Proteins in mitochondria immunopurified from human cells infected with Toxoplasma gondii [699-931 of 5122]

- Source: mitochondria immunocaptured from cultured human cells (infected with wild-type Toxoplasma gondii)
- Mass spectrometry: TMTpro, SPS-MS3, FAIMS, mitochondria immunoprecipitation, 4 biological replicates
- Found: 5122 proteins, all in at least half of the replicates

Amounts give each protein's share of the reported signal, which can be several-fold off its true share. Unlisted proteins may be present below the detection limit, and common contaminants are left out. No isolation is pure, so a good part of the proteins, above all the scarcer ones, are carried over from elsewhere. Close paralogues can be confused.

GNL3L: 0.029%, usual location: nucleus and nucleolus; FAF2: 0.029%, usual location: cytoplasm and lipid droplet; ALDH5A1: 0.029%, usual location: mitochondrion; NQO1: 0.029%, usual location: cytoplasm and cytosol; SNU13: 0.029%, usual location: nucleus and nucleolus; TGGT1_309120 from Toxoplasma gondii: 0.029%; SARS2: 0.029%, usual location: mitochondrion; DECR2: 0.029%, usual location: peroxisome; CCDC59: 0.028%, usual location: nucleus; HNRNPD: 0.028%, usual location: nucleus and cytoplasm; TGGT1_363030 from Toxoplasma gondii: 0.028%; TGGT1_258870A from Toxoplasma gondii: 0.028%; DIDO1: 0.028%, usual location: cytoplasm and nucleus; TGGT1_233480 from Toxoplasma gondii: 0.028%; RPS23: 0.028%, usual location: cytoplasm and cytosol; VAPB: 0.028%, usual location: endoplasmic reticulum; PCBP1: 0.028%, usual location: nucleus and cytoplasm; TIMM23/TIMM23B: 0.028%, usual location: mitochondrion; BCAP31: 0.028%, usual location: endoplasmic reticulum; TGGT1_266960 from Toxoplasma gondii: 0.028%; SPTBN1: 0.028%, usual location: cytoplasm and cytoskeleton; RPL19: 0.028%, usual location: cytoplasm; PRELID3B: 0.028%; TFB1M: 0.028%, usual location: mitochondrion; CMC2: 0.028%, usual location: mitochondrion; SCO2: 0.028%, usual location: mitochondrion; SNRPE: 0.028%, usual location: cytoplasm and cytosol.
MTNAP1: 0.028%, usual location: mitochondrion; LMNB2: 0.028%, usual location: nucleus; PARP2: 0.027%, usual location: nucleus and chromosome; TGGT1_244560 from Toxoplasma gondii: 0.027%; RPS27A: 0.027%, usual location: cytoplasm and nucleus; MRPL19: 0.027%, usual location: mitochondrion; PRPF6: 0.027%, usual location: nucleus and nucleoplasm; HNRNPA1/HNRNPA1L3: 0.027%, usual location: nucleus and cytoplasm; MYH3: 0.027%, usual location: cytoplasm and myofibril; TOMM20: 0.027%, usual location: mitochondrion; GSTK1: 0.027%, usual location: peroxisome; PHF10: 0.027%, usual location: nucleus; MFN2: 0.027%, usual location: mitochondrion; CNTROB: 0.027%, usual location: cytoplasm and cytoskeleton; BCKDHA: 0.027%, usual location: mitochondrion; HNRNPDL: 0.027%, usual location: nucleus and cytoplasm; IDH3B: 0.027%, usual location: mitochondrion; CAPRIN1: 0.027%, usual location: cytoplasm and cytoplasmic ribonucleoprotein granule; TGGT1_410370 from Toxoplasma gondii: 0.027%; TCERG1: 0.027%, usual location: nucleus; AHCTF1: 0.027%, usual location: cytoplasm and nucleus; SPTLC3: 0.027%, usual location: endoplasmic reticulum; KARS1: 0.026%, usual location: cytoplasm and cytosol; COX7A2L: 0.026%, usual location: mitochondrion; SUPV3L1: 0.026%, usual location: nucleus and mitochondrion; TGGT1_270250 from Toxoplasma gondii: 0.026%; SLC35A4: 0.026%, usual location: mitochondrion.
SRPRA: 0.026%, usual location: endoplasmic reticulum; BCAR1: 0.026%, usual location: cell junction and focal adhesion; USP39: 0.026%, usual location: nucleus; SDAD1: 0.026%, usual location: nucleus and nucleolus; EMD: 0.026%, usual location: nucleus; MRPL35: 0.026%, usual location: mitochondrion; NUFIP2: 0.026%, usual location: nucleus and cytoplasm; IGF2BP1: 0.026%, usual location: nucleus and cytoplasm; CAVIN1: 0.026%, usual location: membrane and caveola; MRPS16: 0.026%, usual location: mitochondrion; FKBP10: 0.026%, usual location: endoplasmic reticulum; RPL12: 0.026%, usual location: cytoplasm; ENO1: 0.026%, usual location: cytoplasm and cell membrane; COQ9: 0.026%, usual location: mitochondrion; RPL28: 0.026%, usual location: cytoplasm; SNRPB/SNRPN: 0.025%, usual location: cytoplasm and cytosol; GATC: 0.025%, usual location: mitochondrion; HSPB1: 0.025%, usual location: cytoplasm and nucleus; RRP7A: 0.025%, usual location: nucleus and nucleolus; SLX9: 0.025%, usual location: nucleus and nucleolus; PUS1: 0.025%, usual location: mitochondrion and nucleus; NT5C3A: 0.025%, usual location: cytoplasm and endoplasmic reticulum; GUK1: 0.025%, usual location: photoreceptor inner segment and cytoplasm; NAP1L1: 0.025%, usual location: nucleus and melanosome; NDUFA3: 0.025%, usual location: mitochondrion; CNPY3: 0.025%, usual location: endoplasmic reticulum; CMSS1: 0.025%.
MRPS18C: 0.025%, usual location: mitochondrion; GCDH: 0.025%, usual location: mitochondrion; TXNRD2: 0.025%, usual location: mitochondrion; TGGT1_270380 from Toxoplasma gondii: 0.025%; HCCS: 0.025%, usual location: mitochondrion and membrane; SRRM2: 0.025%, usual location: nucleus; MRPL54: 0.024%, usual location: mitochondrion; BCLAF1: 0.024%, usual location: cytoplasm and nucleus; MCL1: 0.024%, usual location: membrane and cytoplasm; NSF: 0.024%, usual location: cytoplasm; CDK13: 0.024%, usual location: nucleus; PCCA: 0.024%, usual location: mitochondrion; TRIM28: 0.024%, usual location: nucleus; RALA: 0.024%, usual location: cell membrane and cleavage furrow; APMAP: 0.024%, usual location: membrane; TGGT1_247550 from Toxoplasma gondii: 0.024%; ERLIN1: 0.024%, usual location: endoplasmic reticulum; DDX18: 0.024%, usual location: nucleus and nucleolus; HMOX2: 0.024%, usual location: microsome membrane and endoplasmic reticulum; HNRNPK: 0.024%, usual location: cytoplasm and nucleus; GTPBP10: 0.024%, usual location: nucleus and nucleolus; PCMT1: 0.024%, usual location: cytoplasm and cytosol; POLRMT: 0.024%, usual location: mitochondrion; MRPL18: 0.024%, usual location: mitochondrion; PDIA6: 0.024%, usual location: endoplasmic reticulum and cell membrane; SMC1A: 0.024%, usual location: nucleus and chromosome; MTERF3: 0.024%, usual location: mitochondrion.
TGGT1_289540 from Toxoplasma gondii: 0.024%; RALY: 0.024%, usual location: nucleus; RAB8A: 0.023%, usual location: cell membrane and Golgi; GATAD2A: 0.023%, usual location: nucleus and chromosome; TGGT1_204340 from Toxoplasma gondii: 0.023%; ATAD3B: 0.023%, usual location: mitochondrion; ANXA2/ANXA2P2: 0.023%, usual location: secreted and extracellular space; ATPAF1: 0.023%, usual location: mitochondrion; MRM1: 0.023%, usual location: mitochondrion; LYPLA1: 0.023%, usual location: cytoplasm and cell membrane; HNRNPAB: 0.023%, usual location: nucleus and cytoplasm; SDF4: 0.023%, usual location: Golgi and cytoplasm; EFTUD2: 0.023%, usual location: nucleus; GSR: 0.023%, usual location: mitochondrion and cytoplasm; ABCB7: 0.022%, usual location: mitochondrion; PTPN1: 0.022%, usual location: endoplasmic reticulum; POLDIP3: 0.022%, usual location: nucleus and cytoplasm; ANKRD26: 0.022%; RMDN3: 0.022%, usual location: mitochondrion and cytoplasm; SSR1: 0.022%, usual location: endoplasmic reticulum; TGGT1_213067 from Toxoplasma gondii: 0.022%; SLC25A3: 0.022%, usual location: mitochondrion; FKBP2: 0.022%, usual location: endoplasmic reticulum; RPL10: 0.022%, usual location: cytoplasm; METTL15: 0.022%, usual location: mitochondrion; ABHD11: 0.022%, usual location: mitochondrion; NENF: 0.022%, usual location: secreted and extracellular space.
RSL24D1: 0.022%, usual location: nucleus and nucleolus; TGGT1_310790 from Toxoplasma gondii: 0.022%; DDX21: 0.022%, usual location: nucleus and nucleolus; UGGT1: 0.022%, usual location: endoplasmic reticulum; RPL5: 0.022%, usual location: cytoplasm and nucleus; VWA8: 0.022%, usual location: mitochondrion and peroxisome; CDC42: 0.022%, usual location: cell membrane and cytoplasm; MRPL51: 0.022%, usual location: mitochondrion; PPP2R1A: 0.022%, usual location: cytoplasm and nucleus; CLYBL: 0.022%, usual location: mitochondrion; P4HA1: 0.022%, usual location: endoplasmic reticulum; P3H1: 0.022%, usual location: endoplasmic reticulum and secreted; CIR1: 0.022%, usual location: nucleus and cytoplasm; MPG: 0.022%, usual location: cytoplasm and mitochondrion; CEP295: 0.022%, usual location: cytoplasm and cytoskeleton; NUP153: 0.022%, usual location: nucleus and nuclear pore complex; TOMM22: 0.022%, usual location: mitochondrion; TRNT1: 0.021%, usual location: mitochondrion and cytoplasm; CDK5RAP1: 0.021%, usual location: mitochondrion; ITPRID2: 0.021%, usual location: cytoplasm; MICU1: 0.021%, usual location: mitochondrion; GNAS/GNAL: 0.021%, usual location: cell membrane; MCEE: 0.021%, usual location: mitochondrion; RPL29: 0.021%, usual location: cytoplasm; COLGALT1: 0.021%, usual location: endoplasmic reticulum; NADK2: 0.021%, usual location: mitochondrion; SHMT1: 0.021%, usual location: cytoplasm.
NIPSNAP2: 0.021%, usual location: mitochondrion; FUBP3: 0.021%, usual location: nucleus; CHAMP1: 0.021%, usual location: nucleus and chromosome; SF3B2: 0.021%, usual location: nucleus; RPS29: 0.021%, usual location: cytoplasm and cytosol; PGK1: 0.021%, usual location: cytoplasm and cytosol; EIF2S3/EIF2S3B: 0.021%, usual location: cytoplasm and cytosol; HNRNPA0: 0.021%, usual location: nucleus; SF1: 0.021%, usual location: nucleus; TGGT1_231640 from Toxoplasma gondii: 0.021%; ACIN1: 0.021%, usual location: nucleus and nucleoplasm; FUNDC2: 0.021%, usual location: mitochondrion and nucleus; ELAC2: 0.021%, usual location: mitochondrion and nucleus; DNAJB11: 0.021%, usual location: endoplasmic reticulum; MAIP1: 0.021%, usual location: mitochondrion; CDCA2: 0.021%; CDC6: 0.021%, usual location: nucleus and cytoplasm; GTF2I: 0.021%, usual location: cytoplasm and nucleus; CRYZ: 0.021%, usual location: cytoplasm; MRPS30: 0.021%, usual location: mitochondrion; CROCC: 0.021%, usual location: cytoplasm and cytoskeleton; CEP250: 0.021%, usual location: cytoplasm and perinuclear region; TMED7: 0.021%, usual location: endoplasmic reticulum and Golgi; NLN: 0.021%, usual location: mitochondrion and cytoplasm; TBRG4: 0.021%, usual location: mitochondrion; H1-4/H1-3: 0.02%, usual location: nucleus and chromosome; HNRNPH1: 0.02%, usual location: nucleus and nucleoplasm.
CKAP2: 0.02%, usual location: cytoplasm and cytoskeleton; RPL27A: 0.02%, usual location: cytoplasm; BAX: 0.02%, usual location: mitochondrion and cytoplasm; FKBP8: 0.02%, usual location: mitochondrion; VEZF1: 0.02%, usual location: nucleus; TMEM126B: 0.02%, usual location: mitochondrion; MRPL48: 0.02%, usual location: mitochondrion; RPL3: 0.02%, usual location: nucleus and nucleolus; NFX1: 0.02%, usual location: nucleus; FAF1: 0.02%, usual location: nucleus; GFM2: 0.02%, usual location: mitochondrion; CALU: 0.02%, usual location: endoplasmic reticulum and Golgi; P4HA2: 0.02%, usual location: endoplasmic reticulum; MECR: 0.02%, usual location: mitochondrion and cytoplasm; SPR: 0.02%, usual location: cytoplasm; TGGT1_263530 from Toxoplasma gondii: 0.02%; TGGT1_286420B from Toxoplasma gondii: 0.02%; TGGT1_204400 from Toxoplasma gondii: 0.02%; RPL24: 0.02%, usual location: cytoplasm; ESF1: 0.02%, usual location: nucleus and nucleolus; NCLN: 0.02%, usual location: endoplasmic reticulum; TMED4: 0.02%, usual location: endoplasmic reticulum; TGGT1_208830 from Toxoplasma gondii: 0.02%; CHCHD5: 0.02%, usual location: mitochondrion; NSD2: 0.02%, usual location: nucleus and chromosome; HSD17B8: 0.02%, usual location: mitochondrion; RPS24: 0.02%, usual location: cytoplasm and nucleus.
NUFIP1: 0.019%, usual location: nucleus; TGGT1_251540 from Toxoplasma gondii: 0.019%; TGGT1_201390 from Toxoplasma gondii: 0.019%; MRPL52: 0.019%, usual location: mitochondrion; GHITM: 0.019%, usual location: mitochondrion; HMGA1: 0.019%, usual location: nucleus and chromosome; KIAA1191: 0.019%, usual location: cytoplasm; IMP4: 0.019%, usual location: nucleus and nucleolus; SAMM50: 0.019%, usual location: mitochondrion and cytoplasm; MRPL3: 0.019%, usual location: mitochondrion; PAK1IP1: 0.019%, usual location: nucleus and nucleolus; MTPAP: 0.019%, usual location: cytoplasm and mitochondrion; GTPBP4: 0.019%, usual location: nucleus and nucleolus; TACC1: 0.019%, usual location: cytoplasm and nucleus; ALDH4A1: 0.019%, usual location: mitochondrion; COA5: 0.019%; CEP131: 0.019%, usual location: cytoplasm and cytoskeleton.